Tmx1 (Thioredoxin-related transmembrane protein 1) in Mus musculus (entries 1 to 182 of 364)

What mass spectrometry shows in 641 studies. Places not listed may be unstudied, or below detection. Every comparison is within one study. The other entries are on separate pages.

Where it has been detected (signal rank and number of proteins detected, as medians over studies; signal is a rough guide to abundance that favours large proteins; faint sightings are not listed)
- MIN6 cells; #220 of 5600 (2 studies, 110 to 330)
- splenic red pulp macrophages; #360 of 6400 (1 study)
- inhibitory forebrain neurons; #370 of 3800 (1 study)
- GT1-7 cells; #390 of 3700 (1 study)
- spinal cord macrophages; #680 of 8400 (1 study)
- liver-recruited macrophages; #540 of 4600 (1 study)
- leukemia stem cells; #680 of 6100 (2 studies, 420 to 940)
- pancreatic islets; #660 of 5700 (6 studies, 350 to 1200)
- superior mesenteric artery; #460 of 2400 (1 study)
- IMG microglial cells; #870 of 7700 (2 studies, 560 to 1200)
- hematopoietic progenitor cells; #810 of 6600 (1 study)
- rod photoreceptors; #330 of 1100 (1 study)
- peritoneal macrophages; #860 of 6800 (1 study)
- Neuro-2a cells; #770 of 5200 (4 studies, 290 to 1300)
- granulosa cells; #630 of 3200 (1 study)
- tenocytes; #880 of 6200 (1 study)
- Paneth cells (Mus musculus with Salmonella enterica); #750 of 4600 (1 study)
- embryonic cerebral cortex; #880 of 6200 (2 studies, 740 to 1000)
- Paneth cells; #770 of 4600 (1 study)
- cone photoreceptors; #380 of 1100 (1 study)
- retina; #710 of 3800 (14 studies, middle half 590 to 1000)
- thoracic aorta; #1000 of 7900 (1 study)
- calvarial osteoblasts; #830 of 4800 (1 study)
- J774A.1 cells; #930 of 5900 (1 study)
- forebrain excitatory neurons; #830 of 4700 (1 study)
- neural retina; #970 of 6200 (2 studies, 960 to 980)
- intestinal epithelial cells; #1100 of 7300 (1 study)
- kidney tubules; #980 of 6100 (2 studies, 800 to 1200)
- peritoneal mast cells; #880 of 4700 (1 study)
- primary neurons; #1200 of 9200 (1 study)
- round spermatids; #1000 of 6100 (2 studies, 950 to 1100)
- spinal cord neural stem cells; #980 of 5400 (1 study)
- macrophages; #990 of 5500 (2 studies, 900 to 1100)
- natural killer cells; #910 of 4600 (2 studies, 770 to 1100)
- marginal zone B cells; #960 of 4900 (1 study)
- splenic marginal zone B cells; #960 of 4900 (1 study)
- hippocampal neurons; #1200 of 7300 (2 studies, 890 to 1500)
- pancreas; #1200 of 7000 (3 studies, 980 to 1500)
- cultured microglia; #1200 of 7000 (1 study)
- T cells; #1100 of 6100 (3 studies, 1000 to 1600)
- thymus; #1300 of 7800 (3 studies, 930 to 1400)
- cardiac outflow tract; #1200 of 6200 (1 study)
- primary myoblasts; #1000 of 5000 (2 studies, 840 to 1300)
- Pfa1 cells; #940 of 4100 (1 study)
- brain endothelial cells; #970 of 4300 (5 studies, 600 to 1600)
- small cell lung cancer cells; #1100 of 5700 (1 study)
- gastric epithelial cells; #990 of 4400 (1 study)
- cancer-associated fibroblasts; #1100 of 5500 (1 study)
- spermatocytes; #1300 of 7000 (1 study)
- fetal liver HSPCs; #930 of 3800 (1 study)
- gonadal white adipocytes; #1300 of 7600 (1 study)
- muscle stem cells; #1200 of 5900 (2 studies, 1000 to 1400)
- mini-oocytes; #1200 of 6000 (1 study)
- forebrain; #1400 of 7600 (1 study)
- pancreatic cancer cells; #1400 of 7100 (1 study)
- MutuDC cells; #1300 of 6400 (1 study)
- KP-1 cells; #990 of 3600 (1 study)
- spleen; #1300 of 6300 (12 studies, middle half 1100 to 1800)
- peritoneal exudate cells; #1100 of 4700 (1 study)
- RAW264.7 cells (Mus musculus with Streptococcus suis); #880 of 2800 (1 study)
- cortical neurons; #1200 of 5500 (7 studies, 890 to 4100)
- bone marrow-derived dendritic cells (Mus musculus with Murine coronavirus); #840 of 2600 (1 study)
- bone marrow-derived dendritic cells; #900 of 2900 (2 studies, 810 to 990)
- BV-2 cells; #1300 of 6000 (5 studies, 1100 to 2500)
- Hoxb8-derived macrophages; #1200 of 5100 (2 studies, 560 to 1900)
- full-grown oocytes; #1100 of 4200 (1 study)
- hepatoma cells; #1600 of 8600 (1 study)
- aortic root; #860 of 2400 (1 study)
- lens; #960 of 3100 (2 studies, 740 to 1200)
- Hoxb8-derived neutrophils; #1100 of 3900 (1 study)
- blood myeloid cells; #1400 of 6000 (1 study)
- stomach; #1500 of 7700 (3 studies, 1500 to 1600)
- right ventricle; #1200 of 4800 (4 studies, 890 to 1600)
- small intestine; #1400 of 6000 (2 studies, 1200 to 1500)
- skin fibroblasts; #1300 of 5400 (1 study)
- ovary; #1500 of 6900 (2 studies, 1200 to 1700)
- colon epithelium (Mus musculus with Citrobacter rodentium); #1400 of 6300 (1 study)
- dorsal root ganglion; #1600 of 7900 (3 studies, 1600 to 1800)
- Y1 cells; #1100 of 3400 (1 study)
- bone marrow-derived macrophages; #1400 of 5600 (10 studies, middle half 1100 to 1700)
- left ventricle; #1300 of 4700 (6 studies, 960 to 1800)
- large intestine; #1600 of 7300 (1 study)
- pancreatic epithelial cells; #1300 of 5400 (1 study)
- kidney glomerulus; #1700 of 8800 (1 study)
- liver sinusoidal endothelial cells; #1500 of 6500 (1 study)
- activated splenocytes; #1300 of 5000 (1 study)
- synovial fluid cells; #1000 of 3100 (1 study)
- cortical cultures; #1200 of 4200 (1 study)
- intestinal crypts; #1200 of 3800 (2 studies, 660 to 1700)
- cortical cultures (Mus musculus with Human alphaherpesvirus 1); #1200 of 4100 (1 study)
- colon epithelial cells; #1300 of 4700 (5 studies, 840 to 3200)
- jejunum; #1400 of 5400 (3 studies, 1400 to 2300)
- astrocytes; #1600 of 6800 (2 studies, 1400 to 1800)
- lineage-negative bone marrow cells; #1200 of 4000 (1 study)
- glomeruli; #1900 of 9700 (1 study)
- preMegE bone marrow progenitors; #1300 of 4200 (1 study)
- bone marrow; #1300 of 4400 (4 studies, 1000 to 1500)
- pancreatic cancer organoids; #1400 of 5100 (1 study)
- blood progenitor cells; #1800 of 8300 (1 study)
- CD8+ T cells; #1600 of 6500 (14 studies, middle half 1200 to 1900)
- preosteoclasts; #1500 of 5600 (1 study)
- sperm; #1300 of 4200 (3 studies, 1100 to 1700)
- γδT17 cells; #1500 of 6100 (1 study)
- left atrium; #1400 of 5300 (2 studies, 1100 to 1700)
- embryonic fibroblasts; #1400 of 4800 (26 studies, middle half 1000 to 1700)
- microglia; #1500 of 5600 (10 studies, middle half 940 to 1700)
- lung adenocarcinoma cells; #1500 of 5500 (1 study)
- cytotoxic T cells; #1600 of 6600 (5 studies, 1500 to 2000)
- RAW264.7 cells; #1400 of 5100 (4 studies, 840 to 1600)
- sciatic nerve; #1700 of 7000 (3 studies, 1600 to 2400)
- paw skin; #1700 of 6900 (2 studies, 1600 to 1800)
- CD4+ T cells; #1600 of 6600 (8 studies, middle half 1300 to 2300)
- bone marrow monocytes; #1300 of 4100 (1 study)
- Hoxb8 progenitor cells; #1400 of 4800 (1 study)
- right atrium; #1500 of 5500 (2 studies, 980 to 2000)
- KPK cells; #1200 of 3700 (1 study)
- aorta; #1300 of 4000 (4 studies, 1100 to 1500)
- cortex; #1500 of 5400 (2 studies, 750 to 2300)
- Th17 cells; #1400 of 4600 (2 studies)
- cerebellum; #1700 of 6500 (4 studies, 1100 to 2000)
- preCFU-E bone marrow progenitors; #1400 of 4400 (1 study)
- lung fibroblasts; #1800 of 7100 (1 study)
- NSC-34 cells; #1700 of 6300 (1 study)
- intestinal organoids; #1500 of 5300 (2 studies, 1400 to 1700)
- kidney abscess (Mus musculus with Staphylococcus aureus); #960 of 2100 (1 study)
- spleen B cells; #1600 of 5900 (2 studies, 1600 to 1700)
- B cells; #1600 of 6000 (3 studies, 750 to 3900)
- B16-F10 cells; #1800 of 7400 (1 study)
- nucleus pulposus; #1400 of 4300 (1 study)
- cardiomyocytes; #1300 of 3900 (2 studies, 800 to 1900)
- head; #1600 of 5800 (1 study)
- LLC cells; #1600 of 5500 (1 study)
- neural stem cells; #1400 of 4000 (3 studies, 640 to 1700)
- intestine; #1900 of 7800 (2 studies, 1600 to 2200)
- mast cells; #1800 of 6600 (1 study)
- bone marrow neutrophils; #1400 of 4000 (3 studies, 1200 to 1900)
- heart; #1400 of 4300 (26 studies, middle half 1100 to 1800)
- lung tumor; #1600 of 5000 (2 studies, 1400 to 1700)
- bEnd.3 cells; #1600 of 5300 (2 studies, 920 to 2300)
- spinal cord stem cell cultures; #1600 of 4900 (1 study)
- naive CD4+ T cells; #1400 of 3800 (3 studies, 1100 to 1600)
- subcutaneous adipose tissue; #2100 of 8700 (1 study)
- C2C12 myotubes; #1400 of 3700 (4 studies, 990 to 1800)
- lung neutrophils; #1400 of 4000 (2 studies, 1200 to 1600)
- abscess interface (Mus musculus with Staphylococcus aureus); #1100 of 2200 (1 study)
- testis; #1600 of 5200 (9 studies, middle half 1200 to 1800)
- lung; #1700 of 5800 (17 studies, middle half 1300 to 2100)
- C2C12 cells; #1800 of 6100 (2 studies, 1200 to 2400)
- dentate gyrus; #1600 of 4700 (1 study)
- B16 cells; #1700 of 5600 (1 study)
- lymph node fibroblastic reticular cells; #1200 of 2800 (1 study)
- hypothalamus; #1800 of 6200 (6 studies, 1400 to 2200)
- small intestine epithelium; #1500 of 4200 (2 studies, 960 to 2100)
- midbrain; #1700 of 5100 (1 study)
- NCU10K cells; #1400 of 3600 (1 study)
- Hepa 1-6 cells; #1900 of 6100 (2 studies, 1200 to 2500)
- induced regulatory T cells; #1500 of 3800 (1 study)
- blood basophils; #1500 of 3700 (1 study)
- naive CD8+ T cells; #1700 of 4700 (2 studies, 1400 to 1900)
- AML cells; #1800 of 5600 (1 study)
- colon; #1400 of 3400 (11 studies, middle half 1200 to 1700)
- hepatocytes; #1800 of 5300 (4 studies, 1100 to 2700)
- pulmonary artery smooth muscle cells; #1100 of 2200 (1 study)
- podocytes; #1800 of 5500 (2 studies, 1500 to 2200)
- bone marrow-derived macrophages (Mus musculus with Mycobacterium avium); #1100 of 2100 (1 study)
- neocortex; #1800 of 5100 (1 study)
- tendon; #1500 of 3600 (1 study)
- osteoclasts; #1500 of 3400 (1 study)
- bone marrow inflammatory monocytes; #2000 of 6700 (1 study)
- cortical thymic epithelial cells; #1400 of 2900 (1 study)
- MEF cells; #1800 of 5100 (1 study)
- NIH-3T3 cells; #1800 of 5300 (6 studies, 900 to 2800)
- heart left ventricle; #1700 of 4600 (4 studies, 1100 to 2000)
- kidney; #1800 of 5200 (23 studies, middle half 1700 to 2500)
- LM3 cells; #1900 of 5800 (1 study)
- sublingual gland; #1600 of 3900 (1 study)
- muscle satellite cells; #1300 of 2700 (1 study)
- immortalized macrophages; #1800 of 4900 (1 study)
- spinal cord; #1900 of 5300 (2 studies, 1800 to 2000)
- MH22a cells; #2100 of 6300 (1 study)
- glomerular endothelial cells; #1600 of 4000 (1 study)
- Ba/F3 cells; #1800 of 4900 (3 studies, 1600 to 2500)